**Mus musculus Ankrd34c Ankyrin repeat domain-containing protein 34C [Q8BLB8]**

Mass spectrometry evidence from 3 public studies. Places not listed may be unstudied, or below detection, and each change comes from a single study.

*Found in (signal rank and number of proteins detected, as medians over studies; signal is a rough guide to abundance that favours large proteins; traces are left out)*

* urine [#910 of 2000 (1 study)]
* brain [#6400 of 9900 (1 study)]

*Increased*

* NMDA-induced chemical LTD vs untreated [primary cortical neurons cultured from E16.5 C57BL/6 mouse embryos]: 1.4x (n=4)